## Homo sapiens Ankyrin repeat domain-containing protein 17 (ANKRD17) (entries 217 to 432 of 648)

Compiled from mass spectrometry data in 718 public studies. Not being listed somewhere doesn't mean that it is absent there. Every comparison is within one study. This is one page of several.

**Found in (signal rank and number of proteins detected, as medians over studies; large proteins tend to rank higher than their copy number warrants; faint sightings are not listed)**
  NCI-H838 cells [no. 2000 of 3100 (1 study)]
  iPSC-derived cortical neurons [no. 2600 of 5500 (2 studies, 2400 to 2800)]
  HaCaT cells [no. 3000 of 7100 (4 studies, 1300 to 3400)]
  UPMM3 cells [no. 2000 of 3200 (1 study)]
  KCNR cells [no. 3300 of 8700 (1 study)]
  LPS141 cells [no. 3200 of 8200 (1 study)]
  ECRF24 cells [no. 2000 of 3300 (1 study)]
  451Lu cells [no. 2200 of 4000 (1 study)]
  A549-ACE2 cells (Homo sapiens with Severe acute respiratory syndrome coronavirus 2) [no. 2700 of 5700 (2 studies)]
  PC-3 cells [no. 2700 of 5800 (8 studies, middle half 1800 to 3600)]
  HMy2.C1R cells [no. 3100 of 7700 (1 study)]
  IMR-32 cells [no. 2000 of 3200 (1 study)]
  LS174T cells [no. 2500 of 4700 (2 studies, 1600 to 3300)]
  lung microvascular endothelial cells [no. 2400 of 4600 (1 study)]
  HCT-15 cells [no. 2800 of 5900 (2 studies, 2600 to 2900)]
  HFF-1 cells (Homo sapiens with Human betaherpesvirus 5) [no. 2600 of 5100 (1 study)]
  KG-1a cells [no. 2800 of 6000 (1 study)]
  TT cells [no. 3200 of 8100 (1 study)]
  AsPC-1 cells [no. 2900 of 6700 (1 study)]
  iPSC-derived cardiomyocyte differentiation culture [no. 2400 of 4400 (1 study)]
  dermal lymphatic endothelial cells [no. 2500 of 4600 (1 study)]
  medulloblastoma tumor [no. 3300 of 8300 (1 study)]
  NT2-D1 cells [no. 2500 of 4800 (1 study)]
  N/TERT-1 keratinocytes [no. 3000 of 6900 (1 study)]
  cancer-associated fibroblasts [no. 3000 of 6700 (2 studies, 2800 to 3100)]
  mammary xenograft tumor (Homo sapiens with Mus musculus) [no. 3300 of 8100 (1 study)]
  A549 cells (Homo sapiens with Severe acute respiratory syndrome coronavirus 2) [no. 2800 of 6000 (2 studies, 2700 to 2900)]
  Kasumi-1 cells [no. 2600 of 5000 (2 studies, 1900 to 3200)]
  aortic endothelial cells [no. 3400 of 8600 (1 study)]
  OVCAR-3 cells [no. 3400 of 8700 (2 studies, 2400 to 4300)]
  HUVEC [no. 3000 of 6500 (5 studies, 2000 to 3600)]
  SET-2 cells [no. 2800 of 5900 (1 study)]
  HPAC cells [no. 2900 of 6100 (1 study)]
  brain endothelial cells [no. 3400 of 8500 (1 study)]
  ChiPS4 cells [no. 2300 of 3900 (1 study)]
  medulloblastoma [no. 3200 of 7700 (2 studies)]
  RERF-LC-KJ cells [no. 2100 of 3300 (1 study)]
  HEL cells [no. 2700 of 5500 (1 study)]
  HaCaT cells (Homo sapiens with Human alphaherpesvirus 1) [no. 2800 of 5800 (1 study)]
  QH cells [no. 2200 of 3500 (1 study)]
  HepG2 cells [no. 3100 of 7200 (15 studies, middle half 2300 to 3300)]
  bronchial epithelial cells [no. 2700 of 5500 (1 study)]
  HMC3 cells [no. 3300 of 8100 (2 studies, 2400 to 4300)]
  BT-20 cells [no. 3300 of 8100 (1 study)]
  TEX cells [no. 3000 of 6800 (1 study)]
  sperm [no. 3100 of 6800 (2 studies)]
  Mast97 cells [no. 3500 of 8700 (1 study)]
  coronary artery smooth muscle cells [no. 2400 of 4000 (1 study)]
  bronchial epithelial cells (Homo sapiens with Severe acute respiratory syndrome coronavirus 2) [no. 2700 of 5400 (1 study)]
  A549 cells [no. 3200 of 7300 (17 studies, middle half 2500 to 3700)]
  NCI-H660 cells [no. 3600 of 9500 (1 study)]
  hepatic stellate cells [no. 3000 of 6400 (1 study)]
  HUVEC-CS cells [no. 2900 of 5900 (1 study)]
  KYSE-270 cells [no. 3400 of 8300 (1 study)]
  PL-21 cells [no. 2800 of 5700 (1 study)]
  pluripotent stem cells [no. 2800 of 5600 (1 study)]
  liver endothelial cells [no. 3400 of 8400 (1 study)]
  THP-1 macrophages [no. 2700 of 5200 (4 studies, 1200 to 2900)]
  293T cells [no. 2800 of 5400 (2 studies, 2200 to 3400)]
  NCI-H292 cells [no. 2900 of 6000 (1 study)]
  AGS cells [no. 2800 of 5300 (3 studies, 2400 to 2900)]
  HK-2 cells (Homo sapiens with Severe acute respiratory syndrome coronavirus 2) [no. 2500 of 4300 (1 study)]
  CD34+ hematopoietic stem/progenitor cells [no. 3200 of 7000 (1 study)]
  Huh1 cells [no. 2900 of 5900 (2 studies, 920 to 4900)]
  iPSC-derived astrocytes [no. 3000 of 6100 (2 studies, 2900 to 3000)]
  OCI-AML2 cells [no. 3000 of 6100 (1 study)]
  bronchial epithelial cells (Homo sapiens with Severe acute respiratory syndrome-related coronavirus) [no. 2800 of 5400 (1 study)]
  MCF-7 cells [no. 3100 of 6600 (19 studies, middle half 2600 to 3700)]
  KGN cells [no. 2600 of 4600 (2 studies, 2100 to 3100)]
  OCI-AML5 cells [no. 2900 of 5900 (1 study)]
  kidney endothelial cells [no. 3500 of 8500 (1 study)]
  BeWo b30 cells [no. 2400 of 4000 (1 study)]
  Mono-Mac-6 cells [no. 3000 of 6000 (1 study)]
  induced hepatocytes [no. 3000 of 5900 (1 study)]
  293T cells (Homo sapiens with Severe acute respiratory syndrome coronavirus 2) [no. 3400 of 7600 (1 study)]
  NCI-H1975 cells [no. 3400 of 7900 (1 study)]
  T47D cells [no. 2900 of 5700 (4 studies, 1300 to 3100)]
  CD4+ T cells [no. 3400 of 7700 (2 studies, 3000 to 3800)]
  A549-hACE2 cells [no. 3200 of 6700 (1 study)]
  lung endothelial cells [no. 3600 of 8500 (1 study)]
  blood outgrowth endothelial cells [no. 3600 of 8300 (1 study)]
  skin fibroblasts [no. 2600 of 4300 (4 studies, 2100 to 3100)]
  hematopoietic stem cells [no. 2300 of 3500 (1 study)]
  SK-MEL-2 cells [no. 3500 of 8000 (1 study)]
  OE33 cells [no. 2400 of 3700 (1 study)]
  SKM-1 cells [no. 3000 of 6000 (1 study)]
  HEK293 Flp-In cells [no. 3600 of 8400 (1 study)]
  iPSC-derived neurons [no. 3200 of 6800 (4 studies, 2700 to 3800)]
  skeletal muscle fibers [no. 2200 of 3200 (1 study)]
  cervical squamous cell carcinoma cells [no. 3100 of 6300 (1 study)]
  neuroepithelial stem cells [no. 2200 of 3200 (1 study)]
  A549-hACE2 cells (Homo sapiens with Severe acute respiratory syndrome coronavirus 2) [no. 3200 of 6700 (1 study)]
  hepatocyte-like cells [no. 2300 of 3300 (1 study)]
  H1299 cells [no. 3400 of 7500 (2 studies, 3300 to 3500)]
  Hs 578T cells [no. 3000 of 5600 (2 studies, 2700 to 3200)]
  MV4-11 cells [no. 3200 of 6700 (5 studies, 2100 to 3500)]
  MM6 cells [no. 3100 of 5900 (1 study)]
  HFFF-TERT fibroblasts (Homo sapiens with human cytomegalovirus) [no. 3000 of 5800 (1 study)]
  granulosa cells [no. 2900 of 5200 (2 studies, 2400 to 3300)]
  fibroblasts (Homo sapiens with human cytomegalovirus) [no. 3200 of 6600 (1 study)]
  A549 cells (Homo sapiens with Influenza A virus) [no. 3700 of 8600 (3 studies, 3100 to 5600)]
  LP-1 cells [no. 3600 of 8100 (1 study)]
  enteroids [no. 3200 of 6300 (1 study)]
  neural progenitor cells [no. 3400 of 7300 (3 studies, 3300 to 3700)]
  pheochromocytoma cells [no. 2400 of 3600 (1 study)]
  Huh7 cells (Homo sapiens with MERS coronavirus) [no. 3300 of 6900 (1 study)]
  HBEC3-KT cells [no. 2700 of 4600 (1 study)]
  colon organoids [no. 3000 of 5400 (2 studies, 1900 to 4100)]
  cultured adipocytes [no. 3100 of 6000 (1 study)]
  cardiac endothelial cells [no. 3700 of 8400 (1 study)]
  kidney [no. 3200 of 6400 (1 study)]
  T2 cells [no. 2800 of 4700 (1 study)]
  MCF7 and T47D cells [no. 3500 of 7400 (1 study)]
  germinal vesicle oocytes [no. 3100 of 6000 (1 study)]
  NB4 cells [no. 3100 of 6000 (1 study)]
  SW1990 cells [no. 3400 of 7000 (1 study)]
  SD-1 cells [no. 3100 of 5700 (1 study)]
  NCI-H2030 cells [no. 3600 of 7900 (1 study)]
  cerebral organoids [no. 3400 of 6800 (5 studies, 2300 to 4100)]
  U937 cells [no. 3200 of 6100 (4 studies, 2700 to 3800)]
  T cells [no. 2900 of 4900 (2 studies, 2600 to 3200)]
  iPSC-derived microglia [no. 3400 of 6700 (2 studies, 2000 to 4800)]
  PLB-985 cells [no. 3200 of 5900 (1 study)]
  HEL92.1.7 cells [no. 3200 of 5800 (1 study)]
  SIG-M5 cells [no. 3200 of 5800 (1 study)]
  diffuse intrinsic pontine glioma cells [no. 2700 of 4100 (1 study)]
  A1847 cells [no. 2800 of 4400 (1 study)]
  midbrain organoids [no. 3300 of 6300 (1 study)]
  AC16 cells [no. 3400 of 6500 (2 studies, 3300 to 3400)]
  endothelial colony forming cells [no. 3800 of 8300 (1 study)]
  SNU-423 cells [no. 3400 of 6600 (1 study)]
  anterior lens capsule [no. 3100 of 5500 (1 study)]
  UM-UC-3 cells [no. 3000 of 5200 (1 study)]
  aortic smooth muscle cells [no. 3100 of 5300 (1 study)]
  CHME3 cells [no. 2600 of 3800 (1 study)]
  lung [no. 4000 of 8800 (3 studies, 3100 to 5800)]
  Ewing sarcoma cells [no. 3700 of 7300 (1 study)]
  VL-17A cells [no. 3400 of 6100 (1 study)]
  low-grade serous ovarian carcinoma cell lines [no. 3200 of 5500 (1 study)]
  prefrontal cortex [no. 4000 of 8500 (1 study)]
  PANC-1 cells [no. 3700 of 7200 (4 studies, 3000 to 4700)]
  differentiated neural progenitor cells [no. 3400 of 5900 (1 study)]
  HPNE cells [no. 3100 of 4900 (1 study)]
  OKF6/TERT1 cells [no. 2800 of 4100 (1 study)]
  heart left ventricle [no. 3600 of 6800 (2 studies, 3500 to 3800)]
  MFM223 and MDA-MB-231 cells [no. 3700 of 6900 (1 study)]
  U1 cells (Homo sapiens with Human immunodeficiency virus 1) [no. 3500 of 6400 (1 study)]
  ovarian carcinoma [no. 2900 of 4400 (1 study)]
  Huh7 cells (Homo sapiens with Severe acute respiratory syndrome coronavirus 2) [no. 3900 of 7600 (1 study)]
  A673 cells [no. 3400 of 5900 (2 studies, 3400 to 3500)]
  A549 cells (Homo sapiens with Human adenovirus C serotype 5) [no. 3300 of 5600 (1 study)]
  Calu-3 cells (Homo sapiens with Severe acute respiratory syndrome coronavirus 2) [no. 3800 of 7400 (3 studies, 3500 to 4100)]
  KG-1 cells [no. 3500 of 6000 (1 study)]
  esophagus [no. 3400 of 5900 (2 studies, 3300 to 3500)]
  dermal fibroblasts [no. 3400 of 5800 (6 studies, 1200 to 4200)]
  AC16 cells (Homo sapiens with Severe acute respiratory syndrome coronavirus 2) [no. 3000 of 4400 (1 study)]
  iPSC-derived dopaminergic neurons [no. 4200 of 8800 (1 study)]
  H441 cells [no. 4000 of 7700 (2 studies, 3700 to 4200)]
  PSN1 cells [no. 4200 of 8900 (1 study)]
  brain organoids (Homo sapiens with Oropouche virus) [no. 3300 of 5200 (1 study)]
  GAMG cells [no. 3800 of 7000 (2 studies)]
  neurons [no. 3400 of 5800 (1 study)]
  double-positive cells [no. 3500 of 5800 (1 study)]
  KM12C cells [no. 3800 of 6800 (1 study)]
  cultured cancer cells [no. 4200 of 8300 (1 study)]
  ME-1 cells [no. 3500 of 5800 (1 study)]
  Calu-3 cells [no. 4000 of 7400 (2 studies, 3700 to 4200)]
  SW1463 cells [no. 4300 of 8600 (1 study)]
  iPSC-derived myoblasts [no. 3500 of 5700 (1 study)]
  skin [no. 3200 of 4700 (1 study)]
  OV231 cells [no. 4000 of 7200 (1 study)]
  pericytes (Homo sapiens with Severe acute respiratory syndrome coronavirus 2) [no. 3800 of 6500 (1 study)]
  colorectal tumor [no. 4700 of 10000 (1 study)]
  pericytes (Homo sapiens with Human immunodeficiency virus 1 with Severe acute respiratory syndrome coronavirus 2) [no. 3800 of 6500 (1 study)]
  DAOY cells [no. 3900 of 7000 (1 study)]
  SW480 cells [no. 4100 of 7400 (6 studies, 880 to 5200)]
  colorectal cancer organoids [no. 3800 of 6300 (2 studies, 3400 to 4100)]
  KM12SM cells [no. 3900 of 6700 (1 study)]
  DU145 cells [no. 3700 of 6200 (2 studies, 3200 to 4300)]
  A549 cells (Homo sapiens with Influenza B virus) [no. 3500 of 5300 (1 study)]
  pericytes [no. 3800 of 6500 (1 study)]
  ML-2 cells [no. 3600 of 5800 (1 study)]
  COR-L24 cells [no. 4400 of 8500 (1 study)]
  Caco-2 cells (Homo sapiens with Severe acute respiratory syndrome coronavirus 2) [no. 3500 of 5200 (3 studies, 1400 to 3900)]
  right atrium [no. 3500 of 5200 (1 study)]
  liver spheroids [no. 3700 of 5900 (1 study)]
  ovarian tumor [no. 4200 of 7300 (3 studies, 3000 to 5600)]
  PEO1 cells [no. 3900 of 6300 (1 study)]
  iPSC-derived cardiomyocytes [no. 4000 of 6500 (3 studies, 2100 to 4000)]
  blastocyst [no. 3800 of 5800 (1 study)]
  iPSC-derived endothelial cells [no. 4100 of 6700 (1 study)]
  MEG-01 cells [no. 4300 of 7300 (2 studies, 3700 to 5000)]
  testis [no. 3800 of 5700 (1 study)]
  Huh7 cells (Homo sapiens with SARS coronavirus) [no. 4100 of 6500 (1 study)]
  proximal tubular epithelial cells [no. 4100 of 6400 (1 study)]
  pancreatic tumor [no. 4600 of 8200 (2 studies, 4000 to 5300)]
  metastatic pancreatic ductal adenocarcinoma tumor [no. 4300 of 7000 (1 study)]
  CD8+ CAR-T cells [no. 4200 of 6400 (1 study)]
  pancreatic neuroendocrine neoplasm [no. 4400 of 7000 (1 study)]
  bone marrow plasma cells [no. 4000 of 5900 (1 study)]
  patient-derived tumoroids [no. 4300 of 6600 (1 study)]
  organotypic epidermis [no. 4500 of 6700 (1 study)]
  gastric cancer cell lines [no. 4700 of 7500 (1 study)]
  liver [no. 4700 of 7000 (3 studies, 120 to 5100)]
  colon goblet cells [no. 4600 of 6800 (1 study)]
  skin organoid epidermis [no. 4800 of 7100 (1 study)]
  iPSC-derived macrophages [no. 6300 of 9100 (1 study)]

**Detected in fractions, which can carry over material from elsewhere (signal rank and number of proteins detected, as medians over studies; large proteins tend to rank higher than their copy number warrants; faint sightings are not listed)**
  Huh7 cells, cytoplasm [no. 640 of 5700 (1 study)]
  fibroblasts, organelles (Homo sapiens with Murine respirovirus) [no. 770 of 6700 (1 study)]
  fibroblasts, organelles [no. 850 of 6700 (1 study)]
  HEK293F cells, sucrose cushion pellet [no. 490 of 2000 (1 study)]
  U2OS cells, microtubule-enriched residue [no. 720 of 2800 (1 study)]
  K562 cells, NP-40-soluble fraction [no. 1100 of 5400 (1 study)]
  HEK293T cells, microsomes [no. 1200 of 6400 (1 study)]
  fibroblasts, cytosol [no. 1300 of 6100 (1 study)]
  fibroblasts, cytosol (Homo sapiens with Murine respirovirus) [no. 1400 of 5900 (1 study)]